I79_005553 – Gamma-soluble NSF attachment protein, Cricetulus griseus

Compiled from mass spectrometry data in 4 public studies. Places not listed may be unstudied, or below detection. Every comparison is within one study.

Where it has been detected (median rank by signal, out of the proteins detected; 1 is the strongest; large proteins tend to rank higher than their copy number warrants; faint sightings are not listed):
CHO-K1GS cells; rank 1400 of 4700 (1 study)
CHO-K1 cells; rank 1600 of 4400 (3 studies, 1500 to 2400)

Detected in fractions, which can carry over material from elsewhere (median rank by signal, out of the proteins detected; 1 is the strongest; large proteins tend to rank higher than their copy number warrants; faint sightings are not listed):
CHO cells, subcellular fractions pooled; rank 1100 of 4600 (1 study)